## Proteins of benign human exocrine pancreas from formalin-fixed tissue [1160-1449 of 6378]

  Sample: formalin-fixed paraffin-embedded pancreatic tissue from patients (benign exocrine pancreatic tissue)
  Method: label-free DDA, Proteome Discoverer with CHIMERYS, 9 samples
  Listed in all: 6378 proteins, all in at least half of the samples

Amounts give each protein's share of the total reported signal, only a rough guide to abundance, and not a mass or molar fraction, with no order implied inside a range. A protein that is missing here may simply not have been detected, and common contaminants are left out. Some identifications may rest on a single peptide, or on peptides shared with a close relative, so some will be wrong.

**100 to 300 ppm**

| Gene name | Protein |
| --- | --- |
| ABHD10 | Palmitoyl-protein thioesterase ABHD10, mitochondrial |
| ADD3 | Gamma-adducin |
| AKT2 | RAC-beta serine/threonine-protein kinase |
| ALG2 | Alpha-1,3/1,6-mannosyltransferase ALG2 |
| ARFGEF2 | Brefeldin A-inhibited guanine nucleotide-exchange protein 2 |
| AZU1 | Azurocidin |
| BANF1 | Barrier-to-autointegration factor |
| CA4 | Carbonic anhydrase 4 |
| CCAR2 | Cell cycle and apoptosis regulator protein 2 |
| CFH | Complement factor H |
| CLINT1 | Clathrin interactor 1 |
| COL12A1 | Collagen alpha-1(XII) chain |
| COQ8A | Atypical kinase COQ8A, mitochondrial |
| COTL1 | Coactosin-like protein |
| CRYL1 | Lambda-crystallin homolog |
| CSNK2A1 | Casein kinase II subunit alpha |
| CSRP1 | Cysteine and glycine-rich protein 1 |
| DHRS4 | Dehydrogenase/reductase SDR family member 4 |
| DMD | Dystrophin |
| EIF2A | Eukaryotic translation initiation factor 2A |
| EIF3J | Eukaryotic translation initiation factor 3 subunit J |
| F2 | Prothrombin |
| GIPC2 | PDZ domain-containing protein GIPC2 |
| GLS | Glutaminase kidney isoform, mitochondrial |
| HPRT1 | Hypoxanthine-guanine phosphoribosyltransferase |
| HSD17B11 | Estradiol 17-beta-dehydrogenase 11 |
| IDH3B | Isocitrate dehydrogenase [NAD] subunit beta, mitochondrial |
| IGHG2 | Immunoglobulin heavy constant gamma 2 |
| LETM1 | Mitochondrial proton/calcium exchanger protein |
| MAPRE1 | Microtubule-associated protein RP/EB family member 1 |
| MECP2 | Methyl-CpG-binding protein 2 |
| MIA2 | Melanoma inhibitory activity protein 2 |
| MYL12B | Myosin regulatory light chain 12B |
| NHLRC2 | NHL repeat-containing protein 2 |
| NMD3 | 60S ribosomal export protein NMD3 |
| NMT1 | Glycylpeptide N-tetradecanoyltransferase 1 |
| ODR4 | Protein odr-4 homolog |
| PCMT1 | Protein-L-isoaspartate(D-aspartate) O-methyltransferase |
| PITRM1 | Presequence protease, mitochondrial |
| PLAA | Phospholipase A-2-activating protein |
| PLG | Plasminogen |
| PNPO | Pyridoxine-5'-phosphate oxidase |
| PREB | Guanine nucleotide-exchange factor SEC12 |
| PSMB4 | Proteasome subunit beta type-4 |
| PSMD12 | 26S proteasome non-ATPase regulatory subunit 12 |
| PSMD8 | 26S proteasome non-ATPase regulatory subunit 8 |
| PUF60 | Poly(U)-binding-splicing factor PUF60 |
| RBM25 | RNA-binding protein 25 |
| RDX | Radixin |
| S100A11 | Protein S100-A11 |
| SBDS | Ribosome maturation protein SBDS |
| SCRN1 | Secernin-1 |
| SEC11A | Signal peptidase complex catalytic subunit SEC11A |
| SEC23IP | SEC23-interacting protein |
| SERPINB9 | Serpin B9 |
| SH3BGRL | Adapter SH3BGRL |
| SLC25A10 | Mitochondrial dicarboxylate carrier |
| SMC1A | Structural maintenance of chromosomes protein 1A |
| SNU13 | NHP2-like protein 1 |
| SORD | Sorbitol dehydrogenase |
| STOM | Stomatin |
| TATDN1 | Deoxyribonuclease TATDN1 |
| TES | Testin |
| TFG | Protein TFG |
| THEM6 | Protein THEM6 |
| THY1 | Thy-1 membrane glycoprotein |
| TIMP3 | Metalloproteinase inhibitor 3 |
| TMED5 | Transmembrane emp24 domain-containing protein 5 |
| TMPO | Lamina-associated polypeptide 2, isoform alpha |
| TPD52L2 | Tumor protein D54 |
| VAPB | Vesicle-associated membrane protein-associated protein B/C |
| VIL1 | Villin-1 |
| WDR91 | WD repeat-containing protein 91 |

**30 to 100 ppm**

| Gene name | Protein name |
| --- | --- |
| ACBD3 | Golgi resident protein GCP60 |
| ACOT9 | Acyl-coenzyme A thioesterase 9, mitochondrial |
| ACP2 | Lysosomal acid phosphatase |
| ADAR | Double-stranded RNA-specific adenosine deaminase |
| AFG3L2 | Mitochondrial inner membrane m-AAA protease component AFG3L2 |
| AHSG | Alpha-2-HS-glycoprotein |
| ALDH16A1 | Aldehyde dehydrogenase family 16 member A1 |
| ALDOC | Fructose-bisphosphate aldolase C |
| ALG1 | Chitobiosyldiphosphodolichol beta-mannosyltransferase |
| AMT | Aminomethyltransferase, mitochondrial |
| ANK1 | Ankyrin-1 |
| ANK3 | Ankyrin-3 |
| ANP32A | Acidic leucine-rich nuclear phosphoprotein 32 family member A |
| AOC3 | Amine oxidase [copper-containing] 3 |
| AP2B1 | AP-2 complex subunit beta |
| AP2M1 | AP-2 complex subunit mu |
| AP3M1 | AP-3 complex subunit mu-1 |
| API5 | Apoptosis inhibitor 5 |
| APPL1 | DCC-interacting protein 13-alpha |
| ARF6 | ADP-ribosylation factor 6 |
| ARFGEF3 | Brefeldin A-inhibited guanine nucleotide-exchange protein 3 |
| ARHGAP18 | Rho GTPase-activating protein 18 |
| ARPC1A | Actin-related protein 2/3 complex subunit 1A |
| ASMTL | Probable bifunctional dTTP/UTP pyrophosphatase/methyltransferase protein |
| ATP2A3 | Sarcoplasmic/endoplasmic reticulum calcium ATPase 3 |
| ATP5MF | ATP synthase F(0) complex subunit f, mitochondrial |
| AZGP1 | Zinc-alpha-2-glycoprotein |
| BCLAF1 | Bcl-2-associated transcription factor 1 |
| BLVRA | Biliverdin reductase A |
| BNIP1 | Vesicle transport protein SEC20 |
| BPIFB1 | BPI fold-containing family B member 1 |
| BSG | Basigin |
| BTF3L4 | Transcription factor BTF3 homolog 4 |
| CAB39 | Calcium-binding protein 39 |
| CALD1 | Caldesmon |
| CAPG | Macrophage-capping protein |
| CAST | Calpastatin |
| CAVIN1 | Caveolae-associated protein 1 |
| CES1 | Liver carboxylesterase 1 |
| CHCHD3 | MICOS complex subunit MIC19 |
| CHD4 | Chromodomain-helicase-DNA-binding protein 4 |
| CIRBP | Cold-inducible RNA-binding protein |
| CISD1 | CDGSH iron-sulfur domain-containing protein 1 |
| CLIC4 | Chloride intracellular channel protein 4 |
| CNN3 | Calponin-3 |
| CNP | 2',3'-cyclic-nucleotide 3'-phosphodiesterase |
| COPS2 | COP9 signalosome complex subunit 2 |
| COX5B | Cytochrome c oxidase subunit 5B, mitochondrial |
| COX6C | Cytochrome c oxidase subunit 6C |
| COX7A2 | Cytochrome c oxidase subunit 7A2, mitochondrial |
| CP | Ceruloplasmin |
| CSDE1 | Cold shock domain-containing protein E1 |
| DARS2 | Aspartate--tRNA ligase, mitochondrial |
| DBT | Lipoamide acyltransferase component of branched-chain alpha-keto acid dehydrogenase complex, mitochondrial |
| DCN | Decorin |
| DDAH2 | Putative hydrolase DDAH2 |
| DDX42 | ATP-dependent RNA helicase DDX42 |
| DDX6 | Probable ATP-dependent RNA helicase DDX6 |
| DERA | Deoxyribose-phosphate aldolase |
| DHRS7 | Dehydrogenase/reductase SDR family member 7 |
| DNAJC19 | Mitochondrial import inner membrane translocase subunit TIM14 |
| DNM1L | Dynamin-1-like protein |
| DPT | Dermatopontin |
| ECHDC3 | Enoyl-CoA hydratase domain-containing protein 3, mitochondrial |
| EDF1 | Endothelial differentiation-related factor 1 |
| EEF1E1 | Eukaryotic translation elongation factor 1 epsilon-1 |
| EEFSEC | Selenocysteine-specific elongation factor |
| EHD1 | EH domain-containing protein 1 |
| EHD4 | EH domain-containing protein 4 |
| EIF4E | Eukaryotic translation initiation factor 4E |
| EIF6 | Eukaryotic translation initiation factor 6 |
| ERLEC1 | Endoplasmic reticulum lectin 1 |
| F13A1 | Coagulation factor XIII A chain |
| F8 | Coagulation factor VIII |
| FAH | Fumarylacetoacetase |
| FAHD2A | Oxaloacetate tautomerase FAHD2A, mitochondrial |
| FAM3C | Protein FAM3C |
| FBLN1 | Fibulin-1 |
| FLII | Protein flightless-1 homolog |
| GDI1 | Rab GDP dissociation inhibitor alpha |
| GFM1 | Elongation factor G, mitochondrial |
| GGT5 | Glutathione hydrolase 5 proenzyme |
| GNA11 | Guanine nucleotide-binding protein subunit alpha-11 |
| GNAS | Guanine nucleotide-binding protein G(s) subunit alpha isoforms XLas |
| GNS | N-acetylglucosamine-6-sulfatase |
| GPX1 | Glutathione peroxidase 1 |
| HCFC1 | Host cell factor 1 |
| HDHD3 | Haloacid dehalogenase-like hydrolase domain-containing protein 3 |
| HGS | Hepatocyte growth factor-regulated tyrosine kinase substrate |
| HINT2 | Adenosine 5'-monophosphoramidase HINT2 |
| HMGB2 | High mobility group protein B2 |
| HNRNPAB | Heterogeneous nuclear ribonucleoprotein A/B |
| HNRNPF | Heterogeneous nuclear ribonucleoprotein F |
| HNRNPH2 | Heterogeneous nuclear ribonucleoprotein H2 |
| HNRNPH3 | Heterogeneous nuclear ribonucleoprotein H3 |
| HSD17B8 | (3R)-3-hydroxyacyl-CoA dehydrogenase |
| HSPB6 | Heat shock protein beta-6 |
| IDE | Insulin-degrading enzyme |
| IGHG3 | Immunoglobulin heavy constant gamma 3 |
| IGKC | Immunoglobulin kappa constant |
| IKBIP | Inhibitor of nuclear factor kappa-B kinase-interacting protein |
| ILVBL | 2-hydroxyacyl-CoA lyase 2 |
| IST1 | IST1 homolog |
| ISYNA1 | Inositol-3-phosphate synthase 1 |
| ITGA1 | Integrin alpha-1 |
| ITGA6 | Integrin alpha-6 |
| ITGB1 | Integrin beta-1 |
| KCTD12 | BTB/POZ domain-containing protein KCTD12 |
| LMF2 | Lipase maturation factor 2 |
| MAT2B | Methionine adenosyltransferase 2 subunit beta |
| MESD | LRP chaperone MESD |
| MTAP | S-methyl-5'-thioadenosine phosphorylase |
| MYH10 | Myosin-10 |
| NACA | Nascent polypeptide-associated complex subunit alpha, muscle-specific form |
| NAXD | ATP-dependent (S)-NAD(P)H-hydrate dehydratase |
| NCSTN | Nicastrin |
| NDUFA12 | NADH dehydrogenase [ubiquinone] 1 alpha subcomplex subunit 12 |
| NDUFAF1 | Complex I intermediate-associated protein 30, mitochondrial |
| NDUFB10 | NADH dehydrogenase [ubiquinone] 1 beta subcomplex subunit 10 |
| NDUFC2 | NADH dehydrogenase [ubiquinone] 1 subunit C2 |
| NDUFS7 | NADH dehydrogenase [ubiquinone] iron-sulfur protein 7, mitochondrial |
| NDUFV2 | NADH dehydrogenase [ubiquinone] flavoprotein 2, mitochondrial |
| NDUFV3 | NADH dehydrogenase [ubiquinone] flavoprotein 3, mitochondrial |
| NEFL | Neurofilament light polypeptide |
| NFKB1 | Nuclear factor NF-kappa-B p105 subunit |
| NIPSNAP1 | Protein NipSnap homolog 1 |
| NLN | Neurolysin, mitochondrial |
| NOP58 | Nucleolar protein 58 |
| NUDT21 | Cleavage and polyadenylation specificity factor subunit 5 |
| OXSR1 | Serine/threonine-protein kinase OSR1 |
| PAFAH1B2 | Platelet-activating factor acetylhydrolase IB subunit alpha2 |
| PAK2 | Serine/threonine-protein kinase PAK 2 |
| PAPSS1 | Bifunctional 3'-phosphoadenosine 5'-phosphosulfate synthase 1 |
| PARP4 | Protein mono-ADP-ribosyltransferase PARP4 |
| PC | Pyruvate carboxylase, mitochondrial |
| PCBP2 | Poly(rC)-binding protein 2 |
| PDCD6 | Programmed cell death protein 6 |
| PFAS | Phosphoribosylformylglycinamidine synthase |
| PLIN3 | Perilipin-3 |
| PML | Protein PML |
| PMPCB | Mitochondrial-processing peptidase subunit beta |
| POR | NADPH--cytochrome P450 reductase |
| PPCS | Phosphopantothenate--cysteine ligase |
| PPL | Periplakin |
| PPP1CB | Serine/threonine-protein phosphatase PP1-beta catalytic subunit |
| PPP1R13L | RelA-associated inhibitor |
| PPP3R1 | Calcineurin subunit B type 1 |
| PRKACB | cAMP-dependent protein kinase catalytic subunit beta |
| PRMT1 | Protein arginine N-methyltransferase 1 |
| PRPF6 | Pre-mRNA-processing factor 6 |
| PSMD7 | 26S proteasome non-ATPase regulatory subunit 7 |
| PSMD9 | 26S proteasome non-ATPase regulatory subunit 9 |
| PURB | Transcriptional regulator protein Pur-beta |
| PYCR2 | Pyrroline-5-carboxylate reductase 2 |
| RAB3D | Ras-related protein Rab-3D |
| RAD23B | UV excision repair protein RAD23 homolog B |
| RARRES2 | Retinoic acid receptor responder protein 2 |
| RBM39 | RNA-binding protein 39 |
| RECQL | ATP-dependent DNA helicase Q1 |
| RO60 | RNA-binding protein RO60 |
| ROCK2 | Rho-associated protein kinase 2 |
| RPL22L1 | Ribosomal protein eL22-like |
| RSU1 | Ras suppressor protein 1 |
| RTN4 | Reticulon-4 |
| SART3 | Spliceosome associated factor 3, U4/U6 recycling protein |
| SCCPDH | Saccharopine dehydrogenase-like oxidoreductase |
| SCG2 | Secretogranin-2 |
| SCP2 | Sterol carrier protein 2 |
| SEC24A | Protein transport protein Sec24A |
| SERPING1 | Plasma protease C1 inhibitor |
| SF3A3 | Splicing factor 3A subunit 3 |
| SH3BGRL3 | SH3 domain-binding glutamic acid-rich-like protein 3 |
| SKIC8 | Superkiller complex protein 8 |
| SLC11A2 | Natural resistance-associated macrophage protein 2 |
| SLC39A14 | Metal cation symporter ZIP14 |
| SLC3A2 | Amino acid transporter heavy chain SLC3A2 |
| SLIRP | SRA stem-loop-interacting RNA-binding protein, mitochondrial |
| SMC3 | Structural maintenance of chromosomes protein 3 |
| SNRNP70 | U1 small nuclear ribonucleoprotein 70 kDa |
| SNRPD2 | Small nuclear ribonucleoprotein Sm D2 |
| SNX6 | Sorting nexin-6 |
| SNX9 | Sorting nexin-9 |
| SPCS3 | Signal peptidase complex subunit 3 |
| SPTA1 | Spectrin alpha chain, erythrocytic 1 |
| SRRT | Serrate RNA effector molecule homolog |
| SRSF3 | Serine/arginine-rich splicing factor 3 |
| SSB | Lupus La protein |
| STRAP | Serine-threonine kinase receptor-associated protein |
| STX8 | Syntaxin-8 |
| SUB1 | Activated RNA polymerase II transcriptional coactivator p15 |
| TFAM | Transcription factor A, mitochondrial |
| THRAP3 | Thyroid hormone receptor-associated protein 3 |
| TLN2 | Talin-2 |
| TM9SF3 | Transmembrane 9 superfamily member 3 |
| TM9SF4 | Transmembrane 9 superfamily member 4 |
| TMEM33 | Transmembrane protein 33 |
| TMEM43 | Transmembrane protein 43 |
| TPD52 | Tumor protein D52 |
| TPR | Nucleoprotein TPR |
| TRA2B | Transformer-2 protein homolog beta |
| TTC38 | Tetratricopeptide repeat protein 38 |
| TXNL1 | Thioredoxin-like protein 1 |
| TXNRD1 | Thioredoxin reductase 1, cytoplasmic |
| TXNRD2 | Thioredoxin reductase 2, mitochondrial |
| UBA2 | SUMO-activating enzyme subunit 2 |
| UBE2O | (E3-independent) E2 ubiquitin-conjugating enzyme |
| UCHL1 | Ubiquitin carboxyl-terminal hydrolase isozyme L1 |
| UCHL3 | Ubiquitin carboxyl-terminal hydrolase isozyme L3 |
| UFSP2 | Ufm1-specific protease 2 |
| USP11 | Ubiquitin carboxyl-terminal hydrolase 11 |
| USP9X | Ubiquitin carboxyl-terminal hydrolase 9X |
| VPS26B | Vacuolar protein sorting-associated protein 26B |
| VPS29 | Vacuolar protein sorting-associated protein 29 |
| VPS36 | Vacuolar protein-sorting-associated protein 36 |
| VWA8 | von Willebrand factor A domain-containing protein 8 |
| WASHC5 | WASH complex subunit 5 |
| ZAP70 | Tyrosine-protein kinase ZAP-70 |